DBF2 – Cell cycle protein kinase DBF2 in Saccharomyces cerevisiae

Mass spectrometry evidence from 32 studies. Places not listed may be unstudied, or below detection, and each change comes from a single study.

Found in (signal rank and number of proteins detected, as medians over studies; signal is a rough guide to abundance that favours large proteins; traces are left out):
  cultured cells — #1800 of 3800 (29 studies, middle half 1600 to 2000)

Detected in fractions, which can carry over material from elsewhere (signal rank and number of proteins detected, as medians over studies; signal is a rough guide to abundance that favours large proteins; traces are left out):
  cultured cells, chromatin — #1300 of 4600 (1 study)

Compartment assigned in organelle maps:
  cytosol — yeast cells

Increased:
  nitrogen limitation (C/N 30) vs carbon limitation [Saccharomyces cerevisiae chemostat cultures at dilution rate 0.2 per hour]: 1.5× (n=2)
  nitrogen limitation (C/N 50) vs carbon limitation [Saccharomyces cerevisiae chemostat cultures at dilution rate 0.2 per hour]: 1.7× (n=2)
  nitrogen limitation (C/N 115) vs carbon limitation [Saccharomyces cerevisiae chemostat cultures at dilution rate 0.2 per hour]: 1.7× (n=2)
  42 °C for 60 min vs 25 °C, Hsf1-depleted Msn2/4-deleted cells [Saccharomyces cerevisiae cells]: 2× (n=3)
  42 °C for 30 min vs 25 °C, Hsf1-depleted Msn2/4-deleted cells [Saccharomyces cerevisiae anchor-away strain cells]: 1.9× (n=3)

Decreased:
  tunicamycin (4 h) vs untreated [wild-type Saccharomyces cerevisiae cells grown in SCD medium]: 1.6× (n=4)
  desiccated and rehydrated soluble fraction vs total lysate [clarified lysate of Saccharomyces cerevisiae BY4742 cells from log-phase culture]: 1.7× (n=3)

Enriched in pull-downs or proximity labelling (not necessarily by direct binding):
  Pex3-TurboID pull-down vs control without TurboID, both with 100 µM biotin for 3 h [streptavidin pull-downs from Saccharomyces cerevisiae cells overexpressing Pex3 under the TEF1 promoter, grown in YPAD with biotin]: quantified only in Pex3-TurboID (n=3)

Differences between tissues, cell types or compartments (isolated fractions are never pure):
  pellet vs supernatant fraction, unstressed [high-speed sedimentation fractions of cross-linked lysate of Saccharomyces cerevisiae cells expressing Myc-tagged Tpk3]: 2.7× higher (n=3)
  Elo3-isolated ER membranes vs whole cell lysate [Saccharomyces cerevisiae cells expressing Elo3 bait grown in SCD complete medium]: 2.6× higher (n=3)
  Rtn1-isolated ER membranes vs whole cell lysate [Saccharomyces cerevisiae cells expressing Rtn1 bait grown in SCD complete medium]: 2.8× higher (n=3)

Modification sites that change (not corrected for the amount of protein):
  T350 phosphorylation (P22204): rapamycin for 1 h vs untreated, in npr1 deletion cells [Saccharomyces cerevisiae cells grown in synthetic dextrose complete medium]: 1.7× higher (n=3)